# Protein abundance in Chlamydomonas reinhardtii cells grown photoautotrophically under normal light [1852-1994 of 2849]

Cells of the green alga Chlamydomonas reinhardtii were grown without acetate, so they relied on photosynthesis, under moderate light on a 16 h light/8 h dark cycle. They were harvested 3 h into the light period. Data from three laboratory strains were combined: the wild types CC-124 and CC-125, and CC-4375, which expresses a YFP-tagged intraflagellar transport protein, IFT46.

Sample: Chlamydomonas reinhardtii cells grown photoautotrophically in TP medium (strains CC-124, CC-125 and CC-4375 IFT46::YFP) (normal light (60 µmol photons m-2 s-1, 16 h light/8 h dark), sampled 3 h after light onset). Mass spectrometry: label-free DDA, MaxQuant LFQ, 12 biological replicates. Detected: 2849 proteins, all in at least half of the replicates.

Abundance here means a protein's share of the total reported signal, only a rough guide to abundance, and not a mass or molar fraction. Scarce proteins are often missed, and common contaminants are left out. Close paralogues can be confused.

symbol	protein_id	protein_name	abundance (ppm)	detected_in
CGL3	CHLRE_05g245102v5	Conserved in the Green Lineage___(1 of 1) PTHR36347:SF1 - EXPRESSED PROTEIN	33	11/12
CHLRE_02g112600v5	CHLRE_02g112600v5	(1 of 3) PTHR13780//PTHR13780:SF49 - AMP-ACTIVATED PROTEIN KINASE, GAMMA REGULATORY SUBUNIT // SUBFAMILY NOT NAMED	33	11/12
BIO2	CHLRE_06g261150v5	Biotin synthase___(1 of 1) K01012 - biotin synthase (bioB)	33	12/12
CHLRE_07g333150v5	CHLRE_07g333150v5	//unknown protein//	33	12/12
CHLRE_06g267500v5	CHLRE_06g267500v5	(1 of 1) K02735 - 20S proteasome subunit beta 3 (PSMB3)	33	8/12
CHLRE_01g069472v5	CHLRE_01g069472v5	(1 of 1) PTHR10890//PTHR10890:SF10 - CYSTEINYL-TRNA SYNTHETASE // CYSTEINE-TRNA LIGASE	33	12/12
SAT3	CHLRE_10g454150v5	Possible serine acetyltransferase or galactoside O-acetyltransferase___(1 of 1) 2.3.1.79 - Maltose O-acetyltransferase	33	7/12
CHLRE_04g217933v5	CHLRE_04g217933v5	//unknown protein//	33	12/12
CHLRE_13g581850v5	CHLRE_13g581850v5	(1 of 1) PTHR10566//PTHR10566:SF53 - CHAPERONE-ACTIVITY OF BC1 COMPLEX CABC1 -RELATED // SUBFAMILY NOT NAMED	33	12/12
NUP155	CHLRE_09g394350v5	Nuclear pore protein___(1 of 1) K14312 - nuclear pore complex protein Nup155 (NUP155, NUP170, NUP157)	33	12/12
AMT3	CHLRE_06g293051v5	Ammonium transporter___(1 of 1) PF05021 - NPL4 family (NPL4)	33	11/12
CHLRE_16g688302v5	CHLRE_16g688302v5	Uncharacterized protein	33	12/12
CLPR2	CHLRE_16g682900v5	inactive subunit of chloroplast ClpP complex___(1 of 1) PTHR10381:SF15 - ATP-DEPENDENT CLP PROTEASE PROTEOLYTIC SUBUNIT-RELATED PROTEIN 2, CHLOROPLASTIC	33	9/12
OPR35	CHLRE_08g381450v5	OctotricoPeptide Repeat Protein___(1 of 85) PTHR21228 - FAST LEU-RICH DOMAIN-CONTAINING	33	12/12
CHLRE_12g515150v5	CHLRE_12g515150v5	(1 of 1) K17784 - mitochondrial inner membrane organizing system protein 1 (MINOS1, MOS1)	33	9/12
CHLRE_07g335700v5	CHLRE_07g335700v5	//unknown protein//	33	12/12
CHLRE_16g658450v5	CHLRE_16g658450v5	(1 of 1) K03977 - GTP-binding protein (engA)	33	10/12
FAP37	CHLRE_17g747297v5	Flagellar Associated Protein 37___(1 of 1) K04794 - peptidyl-tRNA hydrolase, PTH2 family	33	10/12
CHLRE_09g403034v5	CHLRE_09g403034v5	Isochorismatase-like domain-containing protein	33	10/12
CHLRE_03g194517v5	CHLRE_03g194517v5	//unknown protein//	33	8/12
CGE2	CHLRE_14g632000v5	GrpE nucleotide release factor___(1 of 3) K03687 - molecular chaperone GrpE (GRPE)	33	12/12
PDK3	CHLRE_05g241750v5	Pyruvate dehydrogenase kinase___(1 of 1) PTHR11947//PTHR11947:SF24 - PYRUVATE DEHYDROGENASE KINASE // SUBFAMILY NOT NAMED	33	11/12
CHLRE_04g217929v5	CHLRE_04g217929v5	(1 of 1) 1.8.2.1//1.8.3.1 - Sulfite dehydrogenase // Sulfite oxidase	32	12/12
CHLRE_17g737050v5	CHLRE_17g737050v5	(1 of 1) PTHR22957//PTHR22957:SF287 - TBC1 DOMAIN FAMILY MEMBER GTPASE-ACTIVATING PROTEIN // SUBFAMILY NOT NAMED	32	12/12
CHLRE_03g197000v5	CHLRE_03g197000v5	(1 of 1) K14847 - ribosome production factor 2 (RPF2)	32	12/12
CHLRE_04g217910v5	CHLRE_04g217910v5	(1 of 8) PTHR12231 - CTX-RELATED TYPE I TRANSMEMBRANE PROTEIN	32	11/12
CHLRE_07g319950v5	CHLRE_07g319950v5	//unknown protein//	32	11/12
ODA1	A8JF70	Outer dynein arm protein 1	32	11/12
HEL12	CHLRE_02g118300v5	DEAD box ATP-dependent RNA helicase___(1 of 1) PTHR24031:SF330 - DEAD-BOX ATP-DEPENDENT RNA HELICASE 7	32	10/12
CHLRE_02g113250v5	CHLRE_02g113250v5	(1 of 1) KOG2444 - WD40 repeat protein	32	7/12
CHLRE_12g486550v5	CHLRE_12g486550v5	//unknown protein//	32	12/12
CHLRE_11g475900v5	CHLRE_11g475900v5	(1 of 1) PTHR12121//PTHR12121:SF34 - CARBON CATABOLITE REPRESSOR PROTEIN 4 // LD39302P	32	11/12
PDY1	CHLRE_01g036850v5	Proline dehydrogenase___(1 of 2) 1.5.5.2 - Proline dehydrogenase	32	12/12
IFT46	A2T2X4	Intraflagellar transport protein 46	32	12/12
CLPB5	CHLRE_12g533351v5	ClpB chaperone, Hsp100 family___(1 of 3) K03695 - ATP-dependent Clp protease ATP-binding subunit ClpB (clpB)	32	12/12
CHLRE_02g086887v5	CHLRE_02g086887v5	(1 of 1) K14297 - nuclear pore complex protein Nup98-Nup96 (NUP98, ADAR2, NUP116)	32	12/12
CHLRE_06g252850v5	CHLRE_06g252850v5	//unknown protein//	32	8/12
CYP51G1	CHLRE_02g092350v5	Cytochrome P450, CYP51 superfamily___(1 of 1) 1.14.13.70 - Sterol 14-alpha-demethylase / Obtusufoliol 14-demethylase	32	12/12
CHLRE_12g486050v5	CHLRE_12g486050v5	Uncharacterized protein	32	11/12
CHLRE_02g088700v5	CHLRE_02g088700v5	//unknown protein//	32	12/12
CHLRE_14g611950v5	CHLRE_14g611950v5	//unknown protein//	32	10/12
CHLRE_01g019600v5	CHLRE_01g019600v5	//unknown protein//	32	11/12
CHLRE_09g390604v5	CHLRE_09g390604v5	//unknown protein//	32	11/12
TIM9	CHLRE_01g033400v5	Mitochondrial inner membrane translocase subunit___(1 of 1) K17777 - mitochondrial import inner membrane translocase subunit TIM9 (TIM9)	32	12/12
CHLRE_11g468356v5	CHLRE_11g468356v5	(1 of 1) K09291 - nucleoprotein TPR (TPR, MLP1, MLP2)	32	12/12
TOB38	CHLRE_03g177900v5	subunit of 38 kDa of the the TOB complex___(1 of 1) K17776 - metaxin (MTX)	31	12/12
CHLRE_04g217934v5	CHLRE_04g217934v5	Uncharacterized protein	31	8/12
CHLRE_14g631600v5	CHLRE_14g631600v5	(1 of 1) 1.5.1.40 - 8-hydroxy-5-deazaflavin:NADPH oxidoreductase	31	8/12
CHLRE_16g655050v5	CHLRE_16g655050v5	//unknown protein//	31	10/12
CHLRE_03g144707v5	CHLRE_03g144707v5	phosphoglucomutase (alpha-D-glucose-1,6-bisphosphate-dependent)	31	11/12
CHLRE_03g155850v5	CHLRE_03g155850v5	//unknown protein//	31	10/12
CHLRE_02g079400v5	CHLRE_02g079400v5	(1 of 90) PF00076 - RNA recognition motif. (a.k.a. RRM, RBD, or RNP domain) (RRM_1)	31	12/12
CHLRE_17g708100v5	CHLRE_17g708100v5	Similar to Hypoxanthine-Guanine___(1 of 3) 2.4.2.8 - Hypoxanthine phosphoribosyltransferase / Transphosphoribosidase	31	10/12
VPS35	CHLRE_01g029650v5	Subunit of Retromer complex___(1 of 1) K18468 - vacuolar protein sorting-associated protein 35 (VPS35)	31	12/12
FAP265	CHLRE_02g147100v5	Flagellar Associated Protein 265___(1 of 2) KOG4070 - Putative signal transduction protein p25	31	11/12
CHLRE_16g669525v5	CHLRE_16g669525v5	(1 of 79) PF00005 - ABC transporter (ABC_tran)	31	12/12
LCYE1	CHLRE_06g267600v5	lycopene epsilon cyclase, putative chloroplast precursor___(1 of 1) 5.5.1.18 - Lycopene epsilon-cyclase	31	11/12
CHLRE_03g175750v5	CHLRE_03g175750v5	(1 of 1) PTHR12461:SF2 - JMJC DOMAIN-CONTAINING PROTEIN 7	31	12/12
CHLRE_02g087150v5	CHLRE_02g087150v5	//unknown protein//	31	12/12
NAP1	Cre03.g176833.t1.1	Novel Actin Protein___(1 of 8) PTHR11937 - ACTIN	31	10/12
CHLRE_09g401145v5	CHLRE_09g401145v5	(1 of 2) 3.1.4.12 - Sphingomyelin phosphodiesterase / Neutral sphingomyelinase	31	12/12
CHLRE_17g720450v5	CHLRE_17g720450v5	(1 of 36) PTHR18937 - STRUCTURAL MAINTENANCE OF CHROMOSOMES SMC FAMILY MEMBER	31	12/12
NFO1	CHLRE_01g050150v5	NADH:flavin oxidoreductase/NADH oxidase___(1 of 1) 1.6.99.1 - NADPH dehydrogenase / NADPH diaphorase	31	12/12
CHLRE_17g709950v5	CHLRE_17g709950v5	(1 of 1) K08272 - calcium binding protein 39 (CAB39, MO25)	31	12/12
CCS1	Q8GTZ9	Cytochrome c biogenesis protein CCS1, chloroplastic	31	12/12
CHLRE_17g715350v5	CHLRE_17g715350v5	(1 of 1) K12493 - ADP-ribosylation factor GTPase-activating protein 2/3 (ARFGAP2_3)	31	11/12
ARD1	CHLRE_12g542850v5	Aci-reductone dioxygenase___(1 of 1) 1.13.11.54	31	12/12
CHLRE_16g681238v5	CHLRE_16g681238v5	(1 of 1) K03650 - tRNA modification GTPase	31	12/12
NOT1	CHLRE_14g632950v5	Component of CCR4-NOT transcriptional regulator complex___(1 of 1) K12604 - CCR4-NOT transcription complex subunit 1 (CNOT1, NOT1)	31	12/12
FAP272	CHLRE_03g178350v5	Flagellar Associated Protein 272 similar to calmodulin___(1 of 1) PTHR23050//PTHR23050:SF190 - CALCIUM BINDING PROTEIN // SUBFAMILY NOT NAMED	31	10/12
SRP54	CHLRE_13g569200v5		31	12/12
ND4	P20113	NADH-ubiquinone oxidoreductase chain 4	31	12/12
CHLRE_10g439350v5	CHLRE_10g439350v5	(1 of 2) PTHR17130//PTHR17130:SF24 - MITOCHONDRIAL OUTER MEMBRANE PROTEIN 25 // GAN	31	9/12
CHLRE_06g296983v5	CHLRE_06g296983v5	(1 of 1) K10685 - ubiquitin-like 1-activating enzyme E1 B (UBLE1B, SAE2, UBA2)	31	12/12
MYSM1	CHLRE_03g176651v5	Histone H2A deubiquitinase___(1 of 2) PTHR12802:SF20 - HISTONE H2A DEUBIQUITINASE MYSM1	31	12/12
CHLRE_02g095077v5	CHLRE_02g095077v5	(1 of 2) PF00571//PF04134 - CBS domain (CBS) // Protein of unknown function, DUF393 (DUF393)	31	12/12
FAP233	CHLRE_09g393450v5	Flagellar Associated Protein 233___(1 of 20) PF02469	30	12/12
CHLRE_07g328750v5	CHLRE_07g328750v5	//unknown protein//	30	8/12
rpoC1B	Q8HUH0	DNA-directed RNA polymerase subunit beta' C-terminal section	30	11/12
CHLRE_06g283300v5	CHLRE_06g283300v5	(1 of 34) PTHR24198 - ANKYRIN REPEAT AND PROTEIN KINASE DOMAIN-CONTAINING PROTEIN	30	11/12
CHLRE_17g726050v5	CHLRE_17g726050v5	Similar to Ubiquitin-Specific Protease___(1 of 1) K11843 - ubiquitin carboxyl-terminal hydrolase 14	30	12/12
BIO1	CHLRE_06g277200v5	Diaminopelargonic acid synthase___(1 of 1) 2.6.1.62 - Adenosylmethionine--8-amino-7-oxononanoate transaminase / DAPA aminotransferase	30	12/12
CHLRE_12g538100v5	CHLRE_12g538100v5	Glutathione S-transferase___(1 of 3) K07393 - putative glutathione S-transferase (ECM4)	30	12/12
CHLRE_06g255400v5	CHLRE_06g255400v5	(1 of 1) K12857 - Prp8 binding protein (SNRNP40, PRP8BP)	30	12/12
RSP2	Q6UBQ3	Flagellar radial spoke protein 2	30	12/12
SS4	CHLRE_16g665800v5	Soluble starch synthase___(1 of 2) PTHR12526:SF304 - STARCH SYNTHASE 4, CHLOROPLASTIC/AMYLOPLASTIC-RELATED	30	12/12
CHLRE_09g386756v5	CHLRE_09g386756v5	(1 of 13) PF05050 - Methyltransferase FkbM domain (Methyltransf_21)	30	12/12
LKHA4	CHLRE_13g585900v5	Leukotriene A-4 hydrolase___(1 of 1) 3.3.2.6 - Leukotriene-A(4) hydrolase / LTA-4 hydrolase	30	12/12
CHLRE_07g340050v5	CHLRE_07g340050v5	(1 of 1) K14537 - nuclear GTP-binding protein (NUG2, GNL2)	30	10/12
SBP2	CHLRE_17g699600v5	Sugar bisphosphatase___(1 of 2) 3.1.3.37 - Sedoheptulose-bisphosphatase / Sedoheptulose-1,7-bisphosphatase	30	11/12
CHLRE_02g097250v5	CHLRE_02g097250v5	transportin-3 family protein___(1 of 1) K15436 - transportin-3 (TRPO3, MTR10)	30	11/12
CGLD38	CHLRE_13g562750v5	Conserved in the Green Lineage and Diatoms___(1 of 1) PF14234 - Domain of unknown function (DUF4336) (DUF4336)	30	12/12
FAP106	CHLRE_09g393954v5	Uncharacterized protein	30	8/12
FMG1	CHLRE_18g750047v5	Flagella Membrane Glycoprotein 1A	30	11/12
AOT3	CHLRE_03g168550v5	Amino acid transporter___(1 of 1) K15015 - solute carrier family 32 (vesicular inhibitory amino acid transporter) (SLC32A, VGAT)	30	12/12
CHLRE_17g717100v5	CHLRE_17g717100v5	(1 of 66) KOG0198 - MEKK and related serine/threonine protein kinases	30	12/12
CHLRE_15g637761v5	CHLRE_15g637761v5	(1 of 1) K05677 - ATP-binding cassette, subfamily D (ALD), member 3 (ABCD3, PMP70)	30	12/12
RSEP2	CHLRE_03g144164v5	Intramembrane metalloprotease___(1 of 1) PTHR22939//PTHR22939:SF97 - SERINE PROTEASE FAMILY S1C HTRA-RELATED // SUBFAMILY NOT NAMED	30	10/12
CHLRE_08g370601v5	CHLRE_08g370601v5	(1 of 1) K14559 - U3 small nucleolar RNA-associated protein MPP10 (MPP10)	30	12/12
SSA16	CHLRE_17g721850v5	cilia-sensing, structure and/or assembly___(1 of 1) K08292 - elongation factor 2 kinase (EEF2K)	30	9/12
THK3	CHLRE_12g493550v5	Thymidine kinase___(1 of 1) PTHR11652:SF1 - 28S RIBOSOMAL PROTEIN S12, MITOCHONDRIAL	30	12/12
CHLRE_03g199150v5	CHLRE_03g199150v5	NAD dependent epimerase/dehydratase___(1 of 1) PTHR12126//PTHR12126:SF1 - NADH-UBIQUINONE OXIDOREDUCTASE 39 KDA SUBUNIT-RELATED // SUBFAMILY NOT NAMED	30	12/12
HSLV1	CHLRE_14g628350v5	ATP-dependent subunit of mitochondrial HslUV protease___(1 of 1) K01419 - ATP-dependent HslUV protease, peptidase subunit HslV	30	9/12
CHLRE_13g578100v5	CHLRE_13g578100v5	(1 of 1) K14310 - nuclear pore complex protein Nup205 (NUP205, NUP192)	30	12/12
CHLRE_08g374800v5	CHLRE_08g374800v5	(1 of 1) PTHR16288:SF0 - TRNA (GUANINE-N(7)-)-METHYLTRANSFERASE NON-CATALYTIC SUBUNIT WDR4	29	12/12
KIR1	CHLRE_09g399250v5	Ketoacid isomerase-like protein___(1 of 8) PF12680 - SnoaL-like domain (SnoaL_2)	29	6/12
CGL77	CHLRE_12g552850v5	Conserved in the Green Lineage___(1 of 2) 2.1.2.10 - Aminomethyltransferase / Tetrahydrofolate aminomethyltransferase	29	12/12
HXK1	CHLRE_02g117500v5	Hexokinase___(1 of 1) K00844 - hexokinase (HK)	29	11/12
CHLRE_06g297750v5	CHLRE_06g297750v5	SF3A3 splicing factor 3a, subunit 3___(1 of 1) K12827 - splicing factor 3A subunit 3 (SF3A3, SAP61, PRP9)	29	12/12
CGL34	CHLRE_09g387000v5	Conserved in the Green Lineage___(1 of 4) PF11891 - Domain of unknown function (DUF3411) (DUF3411)	29	12/12
CHLRE_09g398500v5	CHLRE_09g398500v5	//unknown protein//	29	8/12
UGD1	Cre07.g357200.t1.2	Similar to UDP-Glucose Dehydrogenase___(1 of 3) 1.1.1.22 - UDP-glucose 6-dehydrogenase	29	9/12
TPP1	CHLRE_07g344350v5	Chloroplast thylakoid processing peptidase___(1 of 1) K03100 - signal peptidase I (lepB)	29	12/12
CHLRE_05g232002v5	CHLRE_05g232002v5	acyl-CoA oxidase/dehydrogenase superfamily protein___(1 of 2) PTHR10909:SF317 - ACYL-COENZYME A OXIDASE 2, PEROXISOMAL	29	12/12
EFH7	CHLRE_12g499350v5	EF-hand Calcium binding protein___(1 of 1) PTHR12294 - EF HAND DOMAIN FAMILY A1,A2-RELATED	29	12/12
FTSH3	CHLRE_01g019850v5	FtsH-like ATPase/metalloprotease___(1 of 1) K08956 - AFG3 family protein	29	12/12
CSD2	CHLRE_07g322000v5	Cysteine desulfurase___(1 of 1) PTHR11601//PTHR11601:SF20 - CYSTEINE DESULFURYLASE // SELENOCYSTEINE LYASE	29	12/12
CHLRE_17g744897v5	CHLRE_17g744897v5	Uncharacterized protein	29	12/12
CHLRE_06g273550v5	CHLRE_06g273550v5	//unknown protein//	29	9/12
OPR3	CHLRE_12g507550v5	OctotricoPeptide Repeat Protein	29	11/12
CHLRE_07g346800v5	CHLRE_07g346800v5	FAD-dependent oxidoreductase___(1 of 1) PTHR13847//PTHR13847:SF204 - FAD NAD BINDING OXIDOREDUCTASES // SUBFAMILY NOT NAMED	29	8/12
RSP5	CHLRE_12g544000v5	Radial Spoke Protein 5___(1 of 4) 1.1.1.65 - Pyridoxine 4-dehydrogenase / Pyridoxine dehydrogenase	29	12/12
FAP160	CHLRE_03g185500v5	Diphosphoinositol Pentakisphosphate Kinase___(1 of 2) 2.7.4.24 - Diphosphoinositol-pentakisphosphate kinase / PP-IP(5) kinase	29	12/12
CFAP53	A8IRJ7	Cilia- and flagella-associated protein 53	29	10/12
CHLRE_12g484150v5	CHLRE_12g484150v5	(1 of 1) K15501 - serine/threonine-protein phosphatase 6 regulatory subunit 3 (PPP6R3, SAPS3)	29	11/12
CHLRE_12g522300v5	CHLRE_12g522300v5	(1 of 1) KOG1909//KOG4308 - Ran GTPase-activating protein // LRR-containing protein	29	12/12
GAP2	CHLRE_07g354200v5	Glyceraldehyde 3-phosphate dehydrogenase___(1 of 1) PTHR10836//PTHR10836:SF37 - GLYCERALDEHYDE 3-PHOSPHATE DEHYDROGENASE // SUBFAMILY NOT NAMED	29	9/12
PGD1	CHLRE_07g344600v5	D-3-phosphoglycerate dehydrogenase___(1 of 1) PTHR10996//PTHR10996:SF159 - 2-HYDROXYACID DEHYDROGENASE-RELATED // D-3-PHOSPHOGLYCERATE DEHYDROGENASE	29	12/12
ANK1	CHLRE_05g248100v5	//unknown protein//	29	11/12
CHLRE_12g560450v5	CHLRE_12g560450v5	(1 of 36) PTHR18937 - STRUCTURAL MAINTENANCE OF CHROMOSOMES SMC FAMILY MEMBER	29	12/12
TPR2	CHLRE_12g508350v5	Tetratricopeptide-repeat protein protein	29	11/12
CHLRE_06g302750v5	CHLRE_06g302750v5	(1 of 1) K13137 - serine-threonine kinase receptor-associated protein (STRAP, UNRIP)	29	12/12
CHLRE_07g339250v5	CHLRE_07g339250v5	(1 of 1) K12611 - mRNA-decapping enzyme 1B (DCP1B)	29	12/12
CHLRE_01g049900v5	CHLRE_01g049900v5	//unknown protein//	29	9/12
CHLRE_14g616700v5	CHLRE_14g616700v5	(1 of 1) 2.6.1.57 - Aromatic-amino-acid transaminase	28	9/12
HCD2	CHLRE_12g534350v5	3-hydroxyacyl-CoA dehydrogenase___(1 of 1) 1.1.1.157 - 3-hydroxybutyryl-CoA dehydrogenase / BHBD	28	11/12
KAP1	Cre10.g449250.t1.2	Kinesin II Associated Protein 1___(1 of 1) PTHR15605 - KINESIN-ASSOCIATED PROTEINS	28	12/12
CDPKK1	CHLRE_10g428650v5	Calcium/calmodulin-dependent protein kinase___(1 of 3) K07359 - calcium/calmodulin-dependent protein kinase kinase (CAMKK)	28	12/12
IFT122	Cre01.g065822.t1.1	Intraflagellar Transport Protein___(1 of 1) PTHR12764//PTHR12764:SF4 - WD REPEAT DOMAIN-RELATED // INTRAFLAGELLAR TRANSPORT PROTEIN 122 HOMOLOG	28	12/12
CHLRE_03g196850v5	CHLRE_03g196850v5	(1 of 1) K14549 - U3 small nucleolar RNA-associated protein 15 (UTP15)	28	12/12
CHLRE_05g234651v5	CHLRE_05g234651v5	(1 of 2) PTHR11122:SF12 - ALDOSE 1-EPIMERASE FAMILY PROTEIN	28	12/12
CHLRE_16g689050v5	CHLRE_16g689050v5	Acyl-CoA oxidase/dehydrogenase___(1 of 1) PTHR10909:SF250 - PEROXISOMAL ACYL-COENZYME A OXIDASE 2	28	12/12
DLL2	Q39579	Dynein 11 kDa light chain, flagellar outer arm	28	12/12